YOR062C, Uncharacterized protein YOR062C in Saccharomyces cerevisiae

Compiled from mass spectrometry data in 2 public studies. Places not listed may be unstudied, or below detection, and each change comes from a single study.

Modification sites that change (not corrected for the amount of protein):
S153 phosphorylation (P36025): Saccharomyces cerevisiae cells grown in synthetic dextrose complete medium; rapamycin for 1 h vs untreated, in npr1 deletion cells: 2.6-fold higher (n=3)
S153 phosphorylation (P36025): Saccharomyces cerevisiae wild-type cells grown in synthetic dextrose complete medium; nitrogen starvation vs exponential growth, wild type: 4.4-fold lower (n=6)
S177 phosphorylation (P36025): Saccharomyces cerevisiae cells grown in synthetic dextrose complete medium; rapamycin for 1 h vs untreated, in npr1 deletion cells: 2.2-fold higher (n=3)
S177 phosphorylation (P36025): Saccharomyces cerevisiae wild-type cells grown in synthetic dextrose complete medium; nitrogen starvation vs exponential growth, wild type: 1.8-fold lower (n=6)